Gallus gallus GNAL, Uncharacterized protein

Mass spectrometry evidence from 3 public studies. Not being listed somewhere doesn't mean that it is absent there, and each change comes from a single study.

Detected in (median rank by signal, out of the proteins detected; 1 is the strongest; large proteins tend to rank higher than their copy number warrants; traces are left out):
chondrogenic micromass culture; rank 1300 of 5900 (1 study)
brain; rank 2400 of 6300 (1 study)

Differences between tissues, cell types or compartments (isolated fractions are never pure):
Gallus gallus embryo cells | migrasomes (collagen) vs cell body | 1.8× higher (n=3)